## HSH49, Protein HSH49, Saccharomyces cerevisiae [Q99181]

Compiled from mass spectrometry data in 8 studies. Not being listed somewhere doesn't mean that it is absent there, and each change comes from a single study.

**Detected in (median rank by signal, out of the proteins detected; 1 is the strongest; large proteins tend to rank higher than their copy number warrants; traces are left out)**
cultured cells [no. 2300 of 4000 (6 studies, 1400 to 3000)]

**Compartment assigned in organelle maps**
nucleus [yeast cells]

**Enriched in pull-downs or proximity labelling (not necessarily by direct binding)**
FLAG-tagged Jlp2 pull-down vs HA-tagged Jlp2 control — anti-FLAG pull-downs from Saccharomyces cerevisiae cells — 5.3-fold (n=4)